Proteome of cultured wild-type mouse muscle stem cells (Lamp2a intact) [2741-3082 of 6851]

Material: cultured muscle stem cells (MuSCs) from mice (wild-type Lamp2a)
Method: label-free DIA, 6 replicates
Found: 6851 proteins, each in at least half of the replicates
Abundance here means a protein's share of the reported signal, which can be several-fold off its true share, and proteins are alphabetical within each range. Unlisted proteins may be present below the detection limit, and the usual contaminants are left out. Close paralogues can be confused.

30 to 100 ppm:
Acsl6 (Long-chain-fatty-acid--CoA ligase 6) [Q91WC3]; Acy1 (Aminoacylase-1) [Q99JW2]; Adarb1 (Double-stranded RNA-specific editase 1) [Q91ZS8]; Aen (Apoptosis-enhancing nuclease) [Q9CZI9]; Afg2a (ATPase family gene 2 protein homolog A) [Q3UMC0]; Agfg1 (Arf-GAP domain and FG repeat-containing protein 1) [Q8K2K6]; Alg10b (Dol-P-Glc:Glc(2)Man(9)GlcNAc(2)-PP-Dol alpha-1,2-glucosyltransferase) [Q3UGP8]; Alg8 (Dolichyl pyrophosphate Glc1Man9GlcNAc2 alpha-1,3-glucosyltransferase) [Q6P8H8]; Anapc4 (Anaphase-promoting complex subunit 4) [Q91W96].
Ankrd40 (Ankyrin repeat domain-containing protein 40) [Q5SUE8]; Ano8 (Anoctamin-8) [Q6PB70]; Antxr2 (Anthrax toxin receptor 2) [Q6DFX2]; Ap2s1 (AP-2 complex subunit sigma) [P62743]; Apbb2 (Amyloid beta precursor protein binding family B member 2) [Q9DBR4]; Apmap (Adipocyte plasma membrane-associated protein) [Q9D7N9]; Ark2n (Protein ARK2N) [Q8BH50]; Arl6ip6 (ADP-ribosylation factor-like protein 6-interacting protein 6) [Q8BH07]; Ash2l (Set1/Ash2 histone methyltransferase complex subunit ASH2) [Q91X20].
Asl (Argininosuccinate lyase) [Q91YI0]; Atad2 (ATPase family AAA domain-containing protein 2) [Q8CDM1]; Ate1 (Arginyl-tRNA--protein transferase 1) [Q9Z2A5]; Atf1/Creb1 (Cyclic AMP-dependent transcription factor ATF-1) [P81269]; Atg7 (Ubiquitin-like modifier-activating enzyme ATG7) [Q9D906]; Atl2 (Atlastin-2) [Q6PA06]; Atp6ap1 (V-type proton ATPase subunit S1) [Q9R1Q9]; Atp6v1e1 (V-type proton ATPase subunit E 1) [P50518]; Atp6v1f (V-type proton ATPase subunit F) [Q9D1K2].
Bag1 (BAG family molecular chaperone regulator 1) [Q60739]; Baz1a (Bromodomain adjacent to zinc finger domain protein 1A) [O88379]; Bnip2 (BCL2/adenovirus E1B 19 kDa protein-interacting protein 2) [O54940]; Bola1 (BolA-like protein 1) [Q9D8S9]; Bola2 (BolA-like protein 2) [Q8BGS2]; Brd3 (Bromodomain-containing protein 3) [Q8K2F0]; Bri3bp (BRI3-binding protein) [Q8BXV2]; Brms1l (Breast cancer metastasis-suppressor 1-like protein) [Q3U1T3]; Cat (Catalase) [P24270].
Cbx6 (Chromobox protein homolog 6) [Q9DBY5]; Ccdc137 (Coiled-coil domain-containing protein 137) [Q8R0K4]; Ccdc9 (Coiled-coil domain-containing protein 9) [Q8VC31]; Ccm2 (Cerebral cavernous malformations protein 2 homolog) [Q8K2Y9]; Cd34 (Hematopoietic progenitor cell antigen CD34) [Q64314]; Cd47 (Leukocyte surface antigen CD47) [Q61735]; Cdc42ep3 (Cdc42 effector protein 3) [Q9CQC5]; Cdipt (CDP-diacylglycerol--inositol 3-phosphatidyltransferase) [Q8VDP6]; Cdkn1a (Cyclin-dependent kinase inhibitor 1) [P39689].
Chd2 (Chromodomain-helicase-DNA-binding protein 2) [E9PZM4]; Chmp1b1/Chmp1b2 (Charged multivesicular body protein 1B1) [Q99LU0]; Ciao1 (Probable cytosolic iron-sulfur protein assembly protein CIAO1) [Q99KN2]; Cip2a (Protein CIP2A) [Q8BWY9]; Cks1b (Cyclin-dependent kinases regulatory subunit 1) [P61025]; Clcn5 (H(+)/Cl(-) exchange transporter 5) [Q9WVD4]; Clpp (ATP-dependent Clp protease proteolytic subunit, mitochondrial) [O88696]; Clpx (ATP-dependent clpX-like chaperone, mitochondrial) [Q9JHS4]; Cnot6l (CCR4-NOT transcription complex subunit 6-like) [Q8VEG6].
Col4a1 (Collagen alpha-1(IV) chain) [P02463]; Commd2 (COMM domain-containing protein 2) [Q8BXC6]; Coq3 (Ubiquinone biosynthesis O-methyltransferase, mitochondrial) [Q8BMS4]; Coro6 (Coronin-6) [Q920M5]; Coro7 (Coronin-7) [Q9D2V7]; Cox6c (Cytochrome c oxidase subunit 6C) [Q9CPQ1]; Cox7a2 (Cytochrome c oxidase subunit 7A2, mitochondrial) [P48771]; Crlf3 (Cytokine receptor-like factor 3) [Q9Z2L7]; Crot (Peroxisomal carnitine O-octanoyltransferase) [Q9DC50].
Crtc1 (CREB-regulated transcription coactivator 1) [Q68ED7]; Cstf2t (Cleavage stimulation factor subunit 2 tau variant) [Q8C7E9]; Ctc1 (CST complex subunit CTC1) [Q5SUQ9]; Cttnbp2nl (CTTNBP2 N-terminal-like protein) [Q99LJ0]; Cyria/Cyrib (CYFIP-related Rac1 interactor A) [Q8BHZ0]; Daxx (Death domain-associated protein 6) [O35613]; Dck (Deoxycytidine kinase) [P43346]; Dctpp1 (dCTP pyrophosphatase 1) [Q9QY93]; Dcun1d1 (DCN1-like protein 1) [Q9QZ73].
Dcx/Dclk1 (Neuronal migration protein doublecortin) [O88809]; Ddx20 (Probable ATP-dependent RNA helicase DDX20) [Q9JJY4]; Ddx41 (Probable ATP-dependent RNA helicase DDX41) [Q91VN6]; Ddx52 (Probable ATP-dependent RNA helicase DDX52) [Q8K301]; Dhrs1 (Dehydrogenase/reductase SDR family member 1) [Q99L04]; Dhrs4 (Dehydrogenase/reductase SDR family member 4) [Q99LB2]; Dhx30 (ATP-dependent RNA helicase DHX30) [Q99PU8]; Dimt1 (Dimethyladenosine transferase) [Q9D0D4]; Dlg1 (Disks large homolog 1) [Q811D0].
Dnajc1 (DnaJ homolog subfamily C member 1) [Q61712]; Dock7 (Dedicator of cytokinesis protein 7) [Q8R1A4]; Dok1 (Docking protein 1) [P97465]; Dtymk (Thymidylate kinase) [P97930]; Dvl2 (Segment polarity protein dishevelled homolog DVL-2) [Q60838]; Dync1i1 (Cytoplasmic dynein 1 intermediate chain 1) [O88485]; Dynlt1 (Dynein light chain Tctex-type 1) [P51807]; Echdc1 (Ethylmalonyl-CoA decarboxylase) [Q9D9V3]; Eci1 (Enoyl-CoA delta isomerase 1, mitochondrial) [P42125].
Eef1e1 (Eukaryotic translation elongation factor 1 epsilon-1) [Q9D1M4]; Eif2s3y (Eukaryotic translation initiation factor 2 subunit 3, Y-linked) [Q9Z0N2]; Emc2 (ER membrane protein complex subunit 2) [Q9CRD2]; Endod1 (Endonuclease domain-containing 1 protein) [Q8C522]; Ercc6l (DNA excision repair protein ERCC-6-like) [Q8BHK9]; Erp29 (Endoplasmic reticulum resident protein 29) [P57759]; Esf1 (ESF1 homolog) [Q3V1V3]; Etfdh (Electron transfer flavoprotein-ubiquinone oxidoreductase, mitochondrial) [Q921G7]; Exoc3 (Exocyst complex component 3) [Q6KAR6].
Exosc3 (Exosome complex component RRP40) [Q7TQK4]; Eya4 (Protein phosphatase EYA4) [Q9Z191]; Fads1 (Acyl-CoA (8-3)-desaturase) [Q920L1]; Fbxo22 (F-box only protein 22) [Q78JE5]; Fdps (Farnesyl pyrophosphate synthase) [Q920E5]; Filip1 (Filamin-A-interacting protein 1) [Q9CS72]; Fitm1 (Fat storage-inducing transmembrane protein 1) [Q91V79]; Fmnl3 (Formin-like protein 3) [Q6ZPF4]; Gfer (FAD-linked sulfhydryl oxidase ALR) [P56213].
Gga1 (ADP-ribosylation factor-binding protein GGA1) [Q8R0H9]; Gipc1 (PDZ domain-containing protein GIPC1) [Q9Z0G0]; Gnai3 (Guanine nucleotide-binding protein G(i) subunit alpha-3) [Q9DC51]; Gnb4 (Guanine nucleotide-binding protein subunit beta-4) [P29387]; Gnl1 (Guanine nucleotide-binding protein-like 1) [P36916]; Gnl2 (Nucleolar GTP-binding protein 2) [Q99LH1]; Gnpda1 (Glucosamine-6-phosphate deaminase 1) [O88958]; Golga3 (Golgin subfamily A member 3) [P55937]; Gpr107 (Protein GPR107) [Q8BUV8].
Grhpr (Glyoxylate reductase/hydroxypyruvate reductase) [Q91Z53]; Gtf2a2 (Transcription initiation factor IIA subunit 2) [Q80ZM7]; Guk1 (Guanylate kinase) [Q64520]; Hadh (Hydroxyacyl-coenzyme A dehydrogenase, mitochondrial) [Q61425]; Hccs (Holocytochrome c-type synthase) [P53702]; Heatr5a (HEAT repeat-containing protein 5A) [Q5PRF0]; Hip1r (Huntingtin-interacting protein 1-related protein) [Q9JKY5]; Hirip3 (HIRA-interacting protein 3) [Q8BLH7]; Hmox1 (Heme oxygenase 1) [P14901].
Hspbp1 (Hsp70-binding protein 1) [Q99P31]; Hus1 (Checkpoint protein HUS1) [Q8BQY8]; Iah1 (Isoamyl acetate-hydrolyzing esterase 1 homolog) [Q9DB29]; Iap (IgE-binding protein) [P03975]; Ift22 (Intraflagellar transport protein 22 homolog) [Q9DAI2]; Igf2 (Insulin-like growth factor 2) [P09535]; Ints11 (Integrator complex subunit 11) [Q9CWS4]; Irf2bp2 (Interferon regulatory factor 2-binding protein 2) [E9Q1P8]; Isoc1 (Isochorismatase domain-containing protein 1) [Q91V64].
Ist1 (IST1 homolog) [Q9CX00]; Junb (Transcription factor JunB) [P09450]; Katna1 (Katanin p60 ATPase-containing subunit A1) [Q9WV86]; Kct2 (Keratinocyte-associated transmembrane protein 2) [Q8K201]; Kif23 (Kinesin-like protein KIF23) [E9Q5G3]; Kif2c (Kinesin-like protein KIF2C) [Q922S8]; Kif4 (Chromosome-associated kinesin KIF4) [P33174]; Lamb1 (Laminin subunit beta-1) [P02469]; Lamtor1 (Ragulator complex protein LAMTOR1) [Q9CQ22].
Lemd2 (LEM domain-containing protein 2) [Q6DVA0]; Leo1 (RNA polymerase-associated protein LEO1) [Q5XJE5]; Llph (Protein LLP homolog) [Q9D945]; Lpcat1 (Lysophosphatidylcholine acyltransferase 1) [Q3TFD2]; Lrp1b (Low-density lipoprotein receptor-related protein 1B) [Q9JI18]; Lrrc41 (Leucine-rich repeat-containing protein 41) [Q8K1C9]; Man2a1 (Alpha-mannosidase 2) [P27046]; Mark2 (Serine/threonine-protein kinase MARK2) [Q05512]; Mastl (Serine/threonine-protein kinase greatwall) [Q8C0P0].
Mcu (Calcium uniporter protein, mitochondrial) [Q3UMR5]; Meaf6 (Chromatin modification-related protein MEAF6) [Q2VPQ9]; Mecp2 (Methyl-CpG-binding protein 2) [Q9Z2D6]; Mettl13 (eEF1A lysine and N-terminal methyltransferase) [Q91YR5]; Mettl16 (RNA N(6)-adenosine-methyltransferase METTL16) [Q9CQG2]; Mia3 (Transport and Golgi organization protein 1 homolog) [Q8BI84]; Mndal (Myeloid cell nuclear differentiation antigen-like protein) [D0QMC3]; Mon2 (Protein MON2 homolog) [Q80TL7]; Mov10 (Putative helicase MOV-10) [P23249].
Mphosph10 (U3 small nucleolar ribonucleoprotein protein MPP10) [Q810V0]; Mrgbp (MRG/MORF4L-binding protein) [Q9DAT2]; Mrpl11 (Large ribosomal subunit protein uL11m) [Q9CQF0]; Mrpl3 (Large ribosomal subunit protein uL3m) [Q99N95]; Mrps14 (Small ribosomal subunit protein uS14m) [Q9CR88]; Mrps18c (Small ribosomal subunit protein bS18m) [Q8R2L5]; Mrps6 (Small ribosomal subunit protein bS6m) [P58064]; Mrps7 (Small ribosomal subunit protein uS7m) [Q80X85]; Mtnd1 (NADH-ubiquinone oxidoreductase chain 1) [P03888].
Mtnd4 (NADH-ubiquinone oxidoreductase chain 4) [P03911]; Myo10 (Unconventional myosin-X) [F8VQB6]; Myo1e (Unconventional myosin-Ie) [E9Q634]; Myom3 (Myomesin-3) [A2ABU4]; Naa40 (N-alpha-acetyltransferase 40) [Q8VE10]; Nagk (N-acetyl-D-glucosamine kinase) [Q9QZ08]; Nbea (Neurobeachin) [Q9EPN1]; Ndrg3 (Protein NDRG3) [Q9QYF9]; Ndufs6 (NADH dehydrogenase [ubiquinone] iron-sulfur protein 6, mitochondrial) [P52503].
Necap2 (Adaptin ear-binding coat-associated protein 2) [Q9D1J1]; Nek7 (Serine/threonine-protein kinase Nek7) [Q9ES74]; Nelfa (Negative elongation factor A) [Q8BG30]; Nelfcd (Negative elongation factor D) [Q922L6]; Neo1 (Neogenin) [P97798]; Nfic (Nuclear factor 1 C-type) [P70255]; Nfkb1 (Nuclear factor NF-kappa-B p105 subunit) [P25799]; Nisch (Nischarin) [Q80TM9]; Nop14 (Nucleolar protein 14) [Q8R3N1].
Nsdhl (Sterol-4-alpha-carboxylate 3-dehydrogenase, decarboxylating) [Q9R1J0]; Nudt14 (Uridine diphosphate glucose pyrophosphatase NUDT14) [Q9D142]; Nup188 (Nucleoporin NUP188) [Q6ZQH8]; Nup37 (Nucleoporin Nup37) [Q9CWU9]; Nup58 (Nucleoporin p58/p45) [Q8R332]; Nvl (Nuclear valosin-containing protein-like) [Q9DBY8]; Nxt1 (NTF2-related export protein 1) [Q9QZV9]; Osbpl11 (Oxysterol-binding protein-related protein 11) [Q8CI95]; Pacsin3 (Protein kinase C and casein kinase II substrate protein 3) [Q99JB8].
Pdcd10 (Programmed cell death protein 10) [Q8VE70]; Pdcl3 (Phosducin-like protein 3) [Q8BVF2]; Pdpk1 (3-phosphoinositide-dependent protein kinase 1) [Q9Z2A0]; Pdxdc1 (Pyridoxal-dependent decarboxylase domain-containing protein 1) [Q99K01]; Pgam5 (Serine/threonine-protein phosphatase PGAM5, mitochondrial) [Q8BX10]; Pgpep1 (Pyroglutamyl-peptidase 1) [Q9ESW8]; Phc2 (Polyhomeotic-like protein 2) [Q9QWH1]; Phka1 (Phosphorylase b kinase regulatory subunit alpha, skeletal muscle isoform) [P18826]; Pigk (GPI-anchor transamidase) [Q9CXY9].
Pkia (cAMP-dependent protein kinase inhibitor alpha) [P63248]; Pkn1 (Serine/threonine-protein kinase N1) [P70268]; Pkn2 (Serine/threonine-protein kinase N2) [Q8BWW9]; Plod3 (Multifunctional procollagen lysine hydroxylase and glycosyltransferase LH3) [Q9R0E1]; Plpp3 (Phospholipid phosphatase 3) [Q99JY8]; Plscr3 (Phospholipid scramblase 3) [Q9JIZ9]; Pnkp (Bifunctional polynucleotide phosphatase/kinase) [Q9JLV6]; Pofut1 (GDP-fucose protein O-fucosyltransferase 1) [Q91ZW2]; Pole (DNA polymerase epsilon catalytic subunit A) [Q9WVF7].
Polr1b (DNA-directed RNA polymerase I subunit RPA2) [P70700]; Pom121 (Nuclear envelope pore membrane protein POM 121) [Q8K3Z9]; Ppa2 (Inorganic pyrophosphatase 2, mitochondrial) [Q91VM9]; Ppan (Suppressor of SWI4 1 homolog) [Q91YU8]; Ppfia2 (Liprin-alpha-2) [Q8BSS9]; Ppp2ca (Serine/threonine-protein phosphatase 2A catalytic subunit alpha isoform) [P63330]; Ppp2r1b (Serine/threonine-protein phosphatase 2A 65 kDa regulatory subunit A beta isoform) [Q7TNP2]; Ppt1 (Palmitoyl-protein thioesterase 1) [O88531]; Prkab1 (5'-AMP-activated protein kinase subunit beta-1) [Q9R078].
Prkra (Interferon-inducible double-stranded RNA-dependent protein kinase activator A) [Q9WTX2]; Psme1 (Proteasome activator complex subunit 1) [P97371]; Ptgs1 (Prostaglandin G/H synthase 1) [P22437]; Ptpn2 (Tyrosine-protein phosphatase non-receptor type 2) [Q06180]; Ptprg (Receptor-type tyrosine-protein phosphatase gamma) [Q05909]; Pwwp3b (PWWP domain-containing DNA repair factor 3B) [Q4VA55]; Q8C3W1 (Uncharacterized protein C1orf198 homolog); Q9CWU4 (UPF0690 protein C1orf52 homolog); R3hdm2 (R3H domain-containing protein 2) [Q80TM6].
Rabl6 (Rab-like protein 6) [Q5U3K5]; Raf1 (RAF proto-oncogene serine/threonine-protein kinase) [Q99N57]; Rap1gds1 (Rap1 GTPase-GDP dissociation stimulator 1) [E9Q912]; Rasa3 (Ras GTPase-activating protein 3) [Q60790]; Rbbp9 (Serine hydrolase RBBP9) [O88851]; Rbm26 (RNA-binding protein 26) [Q6NZN0]; Rbm7 (RNA-binding protein 7) [Q9CQT2]; Rfc1 (Replication factor C subunit 1) [P35601]; Rfc2 (Replication factor C subunit 2) [Q9WUK4].
Ric8a (Chaperone Ric-8A) [Q3TIR3]; Riox2 (Ribosomal oxygenase 2) [Q8CD15]; Rnf2 (E3 ubiquitin-protein ligase RING2) [Q9CQJ4]; Rnf20 (E3 ubiquitin-protein ligase BRE1A) [Q5DTM8]; Rngtt (mRNA-capping enzyme) [O55236]; Robo1 (Roundabout homolog 1) [O89026]; Rpp38 (Ribonuclease P protein subunit p38) [Q80UU2]; Rprd1a (Regulation of nuclear pre-mRNA domain-containing protein 1A) [Q8VDS4]; Rps6kb2 (Ribosomal protein S6 kinase beta-2) [Q9Z1M4].
Ryr1 (Ryanodine receptor 1) [E9PZQ0]; Safb2 (Scaffold attachment factor B2) [Q80YR5]; Scfd1 (Sec1 family domain-containing protein 1) [Q8BRF7]; Sdcbp (Syntenin-1) [O08992]; Seh1l (Nucleoporin SEH1) [Q8R2U0]; Selenoh (Selenoprotein H) [Q3UQA7]; Sema4c (Semaphorin-4C) [Q64151]; Septin5 (Septin-5) [Q9Z2Q6]; Serpinb8 (Serpin B8) [O08800].
Sf3b6 (Splicing factor 3B subunit 6) [P59708]; Sh2b1 (SH2B adapter protein 1) [Q91ZM2]; Sh3pxd2a (SH3 and PX domain-containing protein 2A) [O89032]; Sipa1l3 (Signal-induced proliferation-associated 1-like protein 3) [G3X9J0]; Sirt2 (NAD-dependent protein deacetylase sirtuin-2) [Q8VDQ8]; Slain2 (SLAIN motif-containing protein 2) [Q8CI08]; Slc12a4 (Solute carrier family 12 member 4) [Q9JIS8]; Slc12a7 (Solute carrier family 12 member 7) [Q9WVL3]; Slc30a5 (Proton-coupled zinc antiporter SLC30A5) [Q8R4H9].
Slc44a3 (Choline transporter-like protein 3) [Q921V7]; Snx6 (Sorting nexin-6) [Q6P8X1]; Spag7 (Sperm-associated antigen 7) [Q7TNE3]; Spin1 (Spindlin-1) [Q61142]; Srbd1 (S1 RNA-binding domain-containing protein 1) [Q497V5]; Srpra (Signal recognition particle receptor subunit alpha) [Q9DBG7]; Srprb (Signal recognition particle receptor subunit beta) [P47758]; Ssu72 (RNA polymerase II subunit A C-terminal domain phosphatase SSU72) [Q9CY97]; St3gal1 (CMP-N-acetylneuraminate-beta-galactosamide-alpha-2,3-sialyltransferase 1) [P54751].
Stag1 (Cohesin subunit SA-1) [Q9D3E6]; Stat5a/Stat5b (Signal transducer and activator of transcription 5A) [P42230]; Stbd1 (Starch-binding domain-containing protein 1) [Q8C7E7]; Stn1 (CST complex subunit STN1) [Q8K2X3]; Stoml2 (Stomatin-like protein 2, mitochondrial) [Q99JB2]; Ston1 (Stonin-1) [Q8CDJ8]; Stxbp1 (Syntaxin-binding protein 1) [O08599]; Styxl2 (Serine/threonine/tyrosine-interacting-like protein 2) [Q148W8]; Sugp1 (SURP and G-patch domain-containing protein 1) [Q8CH02].
SWISS-PROT:P35908 [P35908v2]; Synj1 (Synaptojanin-1) [Q8CHC4]; Synpo2 (Synaptopodin-2) [Q91YE8]; Tacc2 (Transforming acidic coiled-coil-containing protein 2) [Q9JJG0]; Taf9 (Transcription initiation factor TFIID subunit 9) [Q8VI33]; Tax1bp3 (Tax1-binding protein 3) [Q9DBG9]; Tbc1d17 (TBC1 domain family member 17) [Q8BYH7]; Tead1 (Transcriptional enhancer factor TEF-1) [P30051]; Timm13 (Mitochondrial import inner membrane translocase subunit Tim13) [P62075].
Tma16 (Translation machinery-associated protein 16) [Q9CR02]; Tmem168 (Transmembrane protein 168) [Q91VX9]; Tmem214 (Transmembrane protein 214) [Q8BM55]; Tmem87a (Transmembrane protein 87A) [Q8BXN9]; Tnks1bp1 (182 kDa tankyrase-1-binding protein) [P58871]; Tnnc1 (Troponin C, slow skeletal and cardiac muscles) [P19123]; Tom1 (Target of Myb1 membrane trafficking protein) [O88746]; Trappc3 (Trafficking protein particle complex subunit 3) [O55013]; TREMBL:Q1RMK2 [Q1RMK2].
Trmt1 (tRNA (guanine(26)-N(2))-dimethyltransferase) [Q3TX08]; Trmt6 (tRNA (adenine(58)-N(1))-methyltransferase non-catalytic subunit TRM6) [Q8CE96]; Ttc33 (Tetratricopeptide repeat protein 33) [Q9D6K7]; Txnrd2 (Thioredoxin reductase 2, mitochondrial) [Q9JLT4]; Tyms (Thymidylate synthase) [P07607]; Uap1l1 (UDP-N-acetylhexosamine pyrophosphorylase-like protein 1) [Q3TW96]; Uba5 (Ubiquitin-like modifier-activating enzyme 5) [Q8VE47]; Ube2a (Ubiquitin-conjugating enzyme E2 A) [Q9Z255]; Uck1 (Uridine-cytidine kinase 1) [P52623].
Uqcrq (Cytochrome b-c1 complex subunit 8) [Q9CQ69]; Usp15 (Ubiquitin carboxyl-terminal hydrolase 15) [Q8R5H1]; Usp24 (Ubiquitin carboxyl-terminal hydrolase 24) [B1AY13]; Vps11 (Vacuolar protein sorting-associated protein 11 homolog) [Q91W86]; Vps26c (Vacuolar protein sorting-associated protein 26C) [O35075]; Vps45 (Vacuolar protein sorting-associated protein 45) [P97390]; Vps72 (Vacuolar protein sorting-associated protein 72 homolog) [Q62481]; Wapl (Wings apart-like protein homolog) [Q65Z40]; Washc2 (WASH complex subunit 2) [Q6PGL7].
Wbp2 (WW domain-binding protein 2) [P97765]; Wdr44 (WD repeat-containing protein 44) [Q6NVE8]; Wdr46 (WD repeat-containing protein 46) [Q9Z0H1]; Wdr6 (tRNA (34-2'-O)-methyltransferase regulator WDR6) [Q99ME2]; Wdr75 (WD repeat-containing protein 75) [Q3U821]; Wdr81 (WD repeat-containing protein 81) [Q5ND34]; Wwtr1 (WW domain-containing transcription regulator protein 1) [Q9EPK5]; Ykt6 (Synaptobrevin homolog YKT6) [Q9CQW1]; Yme1l1 (ATP-dependent zinc metalloprotease YME1L1) [O88967].
Ythdc1 (YTH domain-containing protein 1) [E9Q5K9]; Zbtb18 (Zinc finger and BTB domain-containing protein 18) [Q9WUK6]; Zc3hc1 (Zinc finger C3HC-type protein 1) [Q80YV2]; Zfand6 (AN1-type zinc finger protein 6) [Q9DCH6]; Zfp36l2 (mRNA decay activator protein ZFP36L2) [P23949]; Zfyve16 (Zinc finger FYVE domain-containing protein 16) [Q80U44]; Zmpste24 (CAAX prenyl protease 1 homolog) [Q80W54]; Znf593 (Zinc finger protein 593) [Q9DB42]; Znhit6 (Box C/D snoRNA protein 1) [Q3UFB2].